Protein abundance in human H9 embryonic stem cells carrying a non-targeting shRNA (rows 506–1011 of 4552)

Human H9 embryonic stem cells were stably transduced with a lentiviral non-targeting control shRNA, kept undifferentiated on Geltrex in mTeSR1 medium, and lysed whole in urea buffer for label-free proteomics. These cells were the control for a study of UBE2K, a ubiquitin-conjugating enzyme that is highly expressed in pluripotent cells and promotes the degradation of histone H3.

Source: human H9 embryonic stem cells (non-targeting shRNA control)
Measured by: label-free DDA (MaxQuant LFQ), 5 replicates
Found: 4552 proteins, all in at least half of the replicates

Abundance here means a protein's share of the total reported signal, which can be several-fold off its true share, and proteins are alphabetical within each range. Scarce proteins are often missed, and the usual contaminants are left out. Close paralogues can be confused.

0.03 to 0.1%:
ACACA
ACIN1
ACO2
ACOT7
ACTG1
ACTR2
ADSS2
AKR1A1
ALDH18A1
ALDOC
AP2A1
AP2B1
APRT
ATP6V1A
BCAT1
BUB3
BZW1
CDC37
CHD4
CKMT1A
COPB2
CORO1B
COX5A
CPSF6
CRABP2
CS
CTPS1
DDX18
DDX46
DEK
DNAJA1
DPP3
ECPAS
EIF2S1
EIF3E
EIF4G2
EIF5
EIF5B
ENAH
ERP29
FARSB
FAU
FDPS
FH
FUBP3
GARS1
HADHA
HCFC1
HMGB3
HSD17B10
IQGAP1
JPT1
KIF5B
LRRC47
LUC7L2
MDN1
MT1X
MTAP
NACA
NLN
NUDC
NUP93
PAFAH1B3
PDCD5
PDLIM1
PLS3
PNN
PPA1
PRDX5
PRMT1
PRRC2C
PSAP
PSMA4
PSMB1
PSMD13
PSMD3
PSMD6
PSME2
PTGES3
PTMS
PUF60
RALY
RBBP4
RBM4
RPA1
RPL35A
RPL37
RPL38
RPS29
RTRAF
SAP18
SF3A1
SLC25A3
SMARCA4
SMARCA5
SMC2
SMC4
SNRPD1
SNRPD2
SNU13
SOD1
SON
SRRT
SRSF9
SSRP1
STK26
SUGT1
TJP1
TJP2
TMPO
TNKS1BP1
TPP2
TRIM71
TTLL12
TXNDC5
TXNL1
UBAP2L
UBE2V1
UBR4
UGDH
USO1
USP14
USP9X
VASP
XRN2
ZYX

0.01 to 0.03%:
A8K8F0 – Glyoxalase domain-containing protein 4
ACAA2
ACAT1
ACO1
ACP1
ACTL6A
ACTR1A
ADD1
ADD2
AFDN
AHCYL1
AHSA1
AIFM1
AIMP1
AIMP2
AKAP12
ALDH16A1
ALDH1B1
ALDH9A1
ALYREF
ANP32B
ANP32E
ANXA7
AP2M1
AP3B1
APEH
ARF1
ARHGEF18
ARID1A
ARPC1A
ARPC2
ARPC3
ASMTL
ATAD3A
ATP2A2
ATP5F1C
ATP6V1B2
ATXN10
ATXN2L
B2RDE8 – cDNA, FLJ96580, highly similar to Homo sapiens hepatoma-derived growth factor (high-mobility group protein 1-like) (HDGF), mRNA
BAG6
BANF1
BOLA2
BSG
C1QBP
CANX
CAPN1
CAPZA2
CARM1
CCAR1
CCDC124
CCDC6
CDC42
CDC5L
CELF1
CHCHD3
CHMP4B
CIRBP
CKAP4
CKAP5
CLTA
CLUH
CNOT1
CNPY2
COPB1
COPE
COPG1
COPG2
COPS3
COPS4
COPZ1
COX5B
COX6B1
CPSF1
CPSF2
CPSF7
CSNK2A1/CSNK2A3
CSNK2B
CSRP2
CSTF2T
CTBP2
CTNNB1
CTPS2
DBNL
DCTN1
DCTN2
DDT/DDTL
DDX19A
DDX23
DDX39A
DDX42
DDX6
DIAPH1
DKC1
DNAJA2
DNAJC7
DNAJC8
DNM1L
DNM2
DNMT3B
DRG1
DSP
DSTN
DYNLL1
DYNLRB1/DYNLRB2
ECH1
ECHS1
EDC4
EDF1
EIF1
EIF1AX/EIF1AY
EIF2S2
EIF3G
EIF3H
EIF3K
EIF6
ELAVL1
ELOC
ENY2
EPB41L2
ESYT1
ETF1
ETFA
FAM136A
FARSA
FBXL12
FDFT1
FEN1
FLOT1
FTSJ3
G3BP2
G6PD
GATAD2A
GFPT1
GIGYF2
GLG1
GLUD1/GLUD2
GNAI2
GNB2
GNL3
GOT1
GRIPAP1
GSR
H1-10
HADH
HADHB
HARS1
HAT1
HDAC2
HDGFL2
HK2
HNRNPH2
HNRNPUL1
HSBP1
HSP90AB2P
HSPA6/HSPA7
HSPB1
HSPG2
IDH2
IGF2BP2
IGF2R
IMMT
IPO4
IPO7
IPO9
IST1
ISYNA1
JPT2
JUP
KDM1A
KIF11
KIF1A
KLC1
KPNA4
KPNA6
KRT19
LAMA1
LAMB1
LAP3
LARP1
LIG1
LIG3
LONP1
LRBA
LRRC40
LSM6
LSS
LUC7L3
LYPLA2
MACF1
MACROH2A1
MAGED2
MAGOH
MANF
MAP2K1
MARCKSL1
METAP1
METAP2
MMS19
MTA1
MTHFD1L
MTREX
MYBBP1A
MYG1
MYL12A/MYL12B
NAMPT
NAPA
NAT10
NCAPD2
NCAPG
NCAPH
NCKAP1
NDUFS1
NHERF1
NIPSNAP1
NOP2
NOP56
NOP58
NPM3
NSFL1C
NSUN2
NUDT21
NUDT5
NUP155
NUP205
NUP50
NUP98
NUTF2
OAT
OGA
OLA1
OTUB1
PABPC4
PABPN1
PAFAH1B2
PAK1
PAPSS1
PCNP
PDAP1
PDCD11
PDHA1
PDHB
PELP1
PES1
PFDN1
PFDN2
PFDN5
PFDN6
PFKM
PFN2
PGLS
PHF5A
PHPT1
PLAA
PLCB3
PLCG1
PODXL
POLR2A
POLR2B
PPAT
PPIL1
PPP1R12A
PPP2R2A
PPP5C
PPT1
PREP
PRMT5
PRPF6
PSMB2
PSMB3
PSMB4
PSMB7
PSMD12
PSMD14
PSMD5
PSMD7
PSME1
PSME3
PUM1
PYGB
PYM1
QKI
RAB13
RAB1A
RAB7A
RAC1/RAC2
RAD50
RBM25
RBM26
RBM39
RDX
RFC4
RNH1
RPL39P5/RPL39
RPN1
RRM1
RRP1B
RRS1
SALL2
SARS1
SART3
SDHA
SEC23B
SEC31A
SEPTIN11
SERPINB9
SF3A2
SGTA
SH3BGRL3
SH3GL1
SKP1
SLC25A10
SLC2A3/SLC2A14
SLC3A2
SLIRP
SLTM
SMCHD1
SMS
SMU1
SNRNP40
SNRPA1
SNRPD3
SNRPF
SNRPN/SNRPB
SNW1
SNX2
SNX6
SORD
SRP68
SRP72
SRSF10
SRSF2
SRSF5
STAT3
STOML2
SUMO1
SUPT5H
TAF15
TAGLN2
TBCB
TBCD
TCERG1
TCOF1
TIMM13
TMA7
TP53BP1
TRA2A
TSN
TUBB2A
TUBB8
TXNDC12
TXNDC17
TXNRD1
UBA52
UBE2K
UBE2L3
UBE2O
UBQLN1
UBR5
UBTF
UBXN1
UGGT1
UNC45A
UPF1
UQCRC1
UQCRC2
USP10
USP7
VBP1
VCAN
VDAC2
VPS35
WARS1
WDHD1
WDR18
XPO5
XPO7
ZMYM2
ZNF326
ZRANB2